Title: yrvD Uncharacterized protein YrvD in Bacillus subtilis [O32045]

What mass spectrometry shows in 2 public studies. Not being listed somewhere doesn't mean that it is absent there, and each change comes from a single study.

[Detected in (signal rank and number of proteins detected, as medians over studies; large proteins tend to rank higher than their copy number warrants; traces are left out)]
* cultured cells; #1000 of 1600 (1 study)
* pellicle biofilm; #1700 of 2500 (1 study)

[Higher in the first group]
* 3% ethanol (60 min) vs untreated [Bacillus subtilis PY79 wild-type cells]: 1.5-fold (n=3)

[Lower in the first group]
* stressosome component deletion vs wild type, untreated [Bacillus subtilis PY79 cells with clean deletion of rsbRA-rsbS and all other stressosome components vs Bacillus subtilis PY79 wild-type cells]: 1.6-fold (n=3)
* 20 h vs 8 h of biofilm growth [pellicle biofilm of Bacillus subtilis NCIB 3610]: 1.7-fold (n=3)
* 32 h vs 8 h of biofilm growth [pellicle biofilm of Bacillus subtilis NCIB 3610]: 1.7-fold (n=3)